## SPARC-like protein 1 (SPARCL1) in Homo sapiens

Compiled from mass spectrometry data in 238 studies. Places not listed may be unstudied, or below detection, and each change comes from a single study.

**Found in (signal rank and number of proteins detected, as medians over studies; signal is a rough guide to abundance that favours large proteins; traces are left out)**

- inner limiting membrane; rank 39 of 670 (1 study)
- cerebrospinal fluid; rank 46 of 720 (33 studies, middle half 34 to 72)
- tear fluid and conjunctival cells; rank 110 of 1100 (1 study)
- epiretinal membrane; rank 120 of 1200 (1 study)
- aqueous humor; rank 110 of 740 (6 studies, 80 to 180)
- tear fluid; rank 210 of 2400 (7 studies, 160 to 1600)
- sputum; rank 210 of 1800 (3 studies, 200 to 350)
- vitreous humor; rank 130 of 600 (4 studies, 86 to 180)
- lymph node perfusate; rank 270 of 1500 (1 study)
- saliva; rank 210 of 750 (12 studies, middle half 150 to 300)
- saliva (microbial community with Homo sapiens); rank 270 of 1100 (1 study)
- urine; rank 300 of 1100 (11 studies, middle half 220 to 380)
- infrarenal aorta; rank 500 of 2300 (1 study)
- surgical drain fluid; rank 450 of 1700 (1 study)
- blood serum; rank 250 of 520 (3 studies, 170 to 660)
- femoral artery; rank 700 of 3600 (1 study)
- amniotic fluid; rank 510 of 1700 (2 studies, 230 to 790)
- motor cortex; rank 700 of 3000 (1 study)
- bronchoalveolar lavage fluid (Homo sapiens with Severe acute respiratory syndrome coronavirus 2); rank 360 of 720 (1 study)
- drain fluid; rank 520 of 1500 (1 study)
- premotor cortex; rank 840 of 3700 (1 study)
- coronary artery; rank 410 of 880 (1 study)
- blood plasma; rank 320 of 520 (15 studies, middle half 250 to 330)
- thoracic aorta; rank 1100 of 6800 (1 study)
- follicular fluid; rank 460 of 980 (1 study)
- cerebral cortex; rank 1100 of 5500 (5 studies, 720 to 1300)
- dorsolateral prefrontal cortex; rank 860 of 2800 (1 study)
- carotid atherosclerotic plaque; rank 920 of 3000 (2 studies, 910 to 920)
- semen; rank 450 of 720 (1 study)
- entorhinal cortex; rank 1200 of 4800 (1 study)
- bronchoalveolar lavage fluid; rank 520 of 910 (3 studies, 500 to 630)
- craniopharyngioma; rank 1100 of 3600 (1 study)
- mitral valve; rank 800 of 1900 (2 studies, 460 to 1100)
- mural thrombus; rank 780 of 1700 (1 study)
- carotid artery; rank 880 of 2200 (1 study)
- white matter; rank 1300 of 4700 (2 studies, 1200 to 1500)
- prefrontal cortex; rank 1400 of 5100 (2 studies, 700 to 2100)
- perirhinal cortex; rank 1400 of 4900 (1 study)
- meninges; rank 1000 of 2800 (2 studies, 620 to 1500)
- high-grade glioma; rank 1500 of 4600 (1 study)
- glioblastoma tumor; rank 1200 of 3100 (1 study)
- differentiated neural progenitor cells; rank 1800 of 5900 (1 study)
- parietal cortex; rank 1400 of 3700 (1 study)
- aortic valve; rank 1500 of 3800 (1 study)
- frontal cortex; rank 1400 of 3700 (5 studies, 640 to 3200)
- left atrium; rank 1700 of 5300 (1 study)
- uterine fluid; rank 1200 of 2400 (1 study)
- skull; rank 1400 of 3300 (1 study)
- brain; rank 1700 of 4500 (4 studies, 1200 to 3300)
- heart left ventricle; rank 2100 of 6800 (2 studies, 1500 to 2800)
- CA1 region of hippocampus; rank 1900 of 5300 (1 study)
- visceral adipose tissue; rank 1300 of 2500 (1 study)
- heart; rank 1700 of 4200 (1 study)
- occipital cortex; rank 1700 of 3800 (1 study)
- synovial membrane; rank 2300 of 7000 (1 study)
- occipital artery; rank 1900 of 4200 (1 study)
- seminal vesicle; rank 1300 of 1800 (1 study)
- cortical organoids; rank 2100 of 4900 (1 study)
- hippocampus; rank 2000 of 4200 (3 studies, 1700 to 2500)
- trigeminal ganglion; rank 1500 of 2300 (1 study)
- colon; rank 2400 of 5800 (2 studies, 1600 to 3300)
- lung; rank 1900 of 3400 (5 studies, 1200 to 3000)
- left ventricle; rank 2400 of 5600 (4 studies, 1500 to 3800)
- temporal lobe; rank 2000 of 3800 (1 study)
- temporal artery; rank 2100 of 4200 (1 study)
- subcutaneous adipose tissue; rank 2200 of 4800 (2 studies, 1500 to 3000)
- substantia nigra; rank 2400 of 5200 (1 study)
- dental plaque (microbial community with Homo sapiens); rank 1600 of 2500 (1 study)
- pancreatic neuroendocrine neoplasm; rank 2800 of 7000 (1 study)
- interventricular septum; rank 2500 of 5400 (1 study)
- sensorimotor cortex; rank 2000 of 3200 (1 study)
- right atrium; rank 2600 of 5200 (2 studies, 2300 to 2900)
- temporal cortex; rank 2700 of 5300 (1 study)
- muscle-tendon tissue; rank 2000 of 3000 (1 study)
- hippocampal graft (Homo sapiens with Mus musculus); rank 3300 of 7600 (1 study)
- paraganglioma; rank 2200 of 3500 (1 study)
- diffuse intrinsic pontine glioma cells; rank 2200 of 3300 (1 study)
- middle temporal gyrus; rank 2200 of 3200 (1 study)
- myocardium; rank 3000 of 6000 (1 study)
- dentate gyrus; rank 2800 of 4900 (1 study)
- LGG275 astrocytoma cells; rank 3000 of 5300 (1 study)
- cerebellum; rank 2500 of 3800 (1 study)
- urinary bladder; rank 2800 of 4600 (1 study)
- breast; rank 3600 of 7300 (1 study)
- right atrial appendage; rank 2600 of 3900 (1 study)
- iPSC-derived neural cells; rank 4300 of 8300 (1 study)
- iPSC-derived astrocytes; rank 3700 of 6100 (2 studies, 2800 to 4600)
- anterior lens capsule; rank 3700 of 5500 (1 study)
- iPSC-derived astrocytes (Homo sapiens with JC polyomavirus); rank 4600 of 7600 (1 study)
- endothelial colony forming cells; rank 4800 of 8300 (1 study)
- medulloblastoma tumor; rank 4800 of 8300 (1 study)
- ovarian tumor; rank 4800 of 7700 (2 studies, 3900 to 5600)
- medulloblastoma; rank 4900 of 7700 (2 studies, 4800 to 5000)
- pancreatic tumor; rank 5200 of 7600 (1 study)
- head and neck squamous cell carcinoma tumor; rank 5800 of 9200 (1 study)
- D283 Med cells; rank 6000 of 9600 (1 study)
- colorectal tumor; rank 6500 of 10000 (1 study)

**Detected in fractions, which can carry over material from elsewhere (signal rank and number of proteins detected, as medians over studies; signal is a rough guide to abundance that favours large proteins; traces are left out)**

- iPSC-derived astrocytes, culture medium; rank 19 of 3100 (1 study)
- cerebrospinal fluid, depleted of abundant proteins; rank 28 of 730 (4 studies, 23 to 32)
- cerebrospinal fluid, bead-enriched fraction; rank 51 of 880 (1 study)
- cerebral cortex, microvessels; rank 160 of 6100 (1 study)
- aqueous humor, depleted of abundant proteins; rank 57 of 530 (1 study)
- cerebrospinal fluid, extracellular vesicles; rank 69 of 680 (2 studies, 20 to 120)
- brain microvessels, microvessels; rank 110 of 1600 (1 study)
- aorta, anion exchange early peak; rank 100 of 1200 (1 study)
- salivary pellicle, pellicle; rank 67 of 450 (1 study)
- aorta, anion exchange late peak; rank 120 of 1200 (1 study)
- salivary pellicle, 3-min pellicle; rank 85 of 470 (1 study)
- MHCC97L cells, culture medium; rank 160 of 1100 (1 study)
- blood plasma, extracellular vesicles; rank 150 of 930 (3 studies, 74 to 520)
- blood serum, depleted of abundant proteins; rank 160 of 1100 (3 studies, 100 to 230)
- amniotic fluid, depleted of abundant proteins (Homo sapiens with Human cytomegalovirus); rank 180 of 960 (1 study)
- blood plasma, perchloric acid-soluble fraction; rank 160 of 660 (1 study)
- blood plasma, depleted of abundant proteins; rank 220 of 1100 (7 studies, 89 to 600)
- aorta, whole extract; rank 300 of 1200 (1 study)
- urine, extracellular vesicles; rank 460 of 2800 (2 studies, 260 to 650)
- HCT116 cells, culture medium; rank 650 of 2400 (1 study)
- hippocampus, lysis buffer extract; rank 930 of 4300 (1 study)
- hippocampus, RIPA buffer extract; rank 1200 of 4200 (1 study)
- angular gyrus, sarkosyl-insoluble fraction; rank 1200 of 4000 (1 study)

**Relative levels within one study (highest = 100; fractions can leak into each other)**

- white adipose tissue 100, stromal vascular fraction 29
- fractions of aorta: anion exchange early peak 100, anion exchange late peak 51, whole extract 10
- fractions of aorta: anion exchange late peak 100, whole extract 28, heparin cation exchange peak 1
- fractions of MDA-MB-231 cells: large extracellular vesicles 100, small extracellular vesicles 1

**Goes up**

- extracellular vesicles isolated from human amniotic fluid; term vs second trimester gestation: 7.5× (n=6)
- serum of patients undergoing elective major surgery; end of surgery vs before surgery: 2.1× (n=20)
- serum of patients undergoing elective major surgery; first postoperative day vs before surgery: 1.9× (n=20)
- human cerebral organoids derived from stem cells; day 70 vs day 0 of differentiation: 2× (n=4)
- human cerebral organoids derived from stem cells; day 120 vs day 0 of differentiation: 2.4× (n=4)
- human neocortex-derived neuroepithelial stem cell cultures; 90 days of differentiation vs undifferentiated stem cells: 1.7× (n=3)
- human neocortex-derived neuroepithelial stem cell cultures; 120 days of differentiation vs undifferentiated stem cells: 2.3× (n=2)
- proliferative early-passage human IMR90 lung fibroblasts; DMAG-17 (3 days) vs untreated: 2.1× (n=3)
- proliferative early-passage human IMR90 lung fibroblasts; hydrogen peroxide (2 h, lysed 24 h later) vs untreated: 2.3× (n=3)
- human hiPSC-derived Ngn2-induced neurons vs human hiPSCs; Ngn2-induced neurons (18 days) vs hiPSCs: 16× (n=2)
- adjacent non-tumour kidney tissue from patients with chromophobe renal cell carcinoma; chromophobe renal cell carcinoma tumour vs adjacent healthy kidney tissue: quantified only in chRCC tumour (n=10)
- human ReNcell neural stem cells differentiated into neurons; day 3 vs day 0 of neuronal induction, 2D culture: 5.2× (n=2)
- human ReNcell neural stem cells differentiated into neurons; day 8 vs day 0 of neuronal induction, 2D culture: 6.8× (n=2)
- human ReNcell neural stem cells differentiated into neurons; day 18 vs day 0 of neuronal induction, 2D culture: 8.9× (n=2)
- human ReNcell neural stem cells differentiated into neurons; day 3 vs day 0 of neuronal induction, 3D culture: 2.9× (n=2); this study has 2 more such comparisons
- formalin-fixed paraffin-embedded soft tissue sarcoma tumours from patients; leiomyosarcoma vs undifferentiated pleomorphic sarcoma: 1.6× (n=10)
- urine of adult people; CKD stage 3 vs healthy controls: 2.1× (n=6)
- urine of adult people; CKD stage 5 vs healthy controls: 2.7× (n=6)
- urine of adult people; CKD stage 5 vs CKD stage 1: 2× (n=9)
- uterine fibroid tissue from women undergoing surgery vs uterine myometrium tissue from women undergoing surgery for uterine fibroids; fibroid vs myometrium: 1.7× (n=39)
- tissue-engineered human veins; reconditioning with whole blood vs decellularized: 3.6× (n=15)

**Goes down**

- blood plasma of infants; biliary atresia vs healthy controls: 2.2× (n=9)
- high-abundance-protein-depleted serum from adult humans; COVID-19 patients vs healthy controls: 1.3× (n=7)
- surgically resected breast tissue from patients with triple-negative breast cancer; triple-negative breast tumor vs matched adjacent non-tumor tissue: 1.8× (n=9)
- cerebrospinal fluid from human donors; 1% blood spike-in vs no blood: 2× (n=4)
- cerebrospinal fluid from human patients; subarachnoid hemorrhage vs control: 1.7× (n=4)
- human GSC456 glioblastoma stem cells; YRDC knockdown vs control knockdown, both in high threonine medium: 1.9× (n=4)
- proliferative early-passage human IMR90 lung fibroblasts; Inflachromene (5 days) vs untreated: quantified only in untreated (n=3)
- infrarenal abdominal aorta tissue from human adults; aneurysm tissue without thrombus vs control aorta: 11× (n=5)
- human JMSU1 bladder cancer cells; erdafitinib-resistant vs parental: 3.9× (n=3)
- lung tissue of non-small cell lung cancer patients; lung tumor vs normal tumor-adjacent tissue: 2.6× (n=25)
- serum-free culture medium of human MDA-MB-231 breast cancer cells; palbociclib (7 days) vs DMSO: 1.5× (n=3)
- full-thickness skin biopsies from leg wounds of healthy older adults; 2 days after wounding vs 1 day after wounding: 1.4× (n=14)
- full-thickness skin biopsies from leg wounds of healthy older adults; 7 days after wounding vs 1 day after wounding: 1.6× (n=14)
- vitreous humor of patients undergoing vitrectomy, depleted of abundant proteins; proliferative diabetic retinopathy vs idiopathic epiretinal membrane: 1.7× (n=4)

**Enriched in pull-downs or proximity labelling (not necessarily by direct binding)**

- streptavidin-bead pull-downs from pooled human blood plasma; OxPAPC liposome pull-down vs PAPC liposome pull-down, CHAPS eluate: 2.2× (n=3)

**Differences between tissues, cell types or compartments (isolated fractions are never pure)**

- guanidine-HCl extracts of thoracic aortic aneurysm tissue from patients; anion exchange late peak vs protein extract: 3.1× higher (n=4)
- guanidine-HCl extracts of thoracic aortic aneurysm tissue from patients; anion exchange early peak vs protein extract: 9× higher (n=3)
- guanidine-HCl extracts of thoracic aortic aneurysm tissue from patients; anion exchange late peak vs early peak: 1.8× lower (n=3)
- guanidine-HCl extracts of thoracic aortic aneurysm tissue from patients; heparin cation exchange peak vs protein extract: 27× lower (n=4)
- cortical brain tissue of healthy adult humans; isolated cerebral vessels vs bulk cortical tissue: 5.5× higher (n=4)
- Homo sapiens cerebrospinal fluid; extracellular vesicles vs input CSF: 5.3× lower (n=2, technical repeats)
- Homo sapiens extracellular vesicles; cerebrospinal fluid vs blood plasma, medulloblastoma patients: 9.6× higher (n=3)
- Homo sapiens; whole adipose tissue vs stromal vascular fraction: 2.9× higher (n=7)

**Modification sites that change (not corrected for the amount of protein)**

- S295 phosphorylation (Q14515): human pancreatic tissue; pancreatic tumor vs non-tumor tissue: 3× higher (n=15)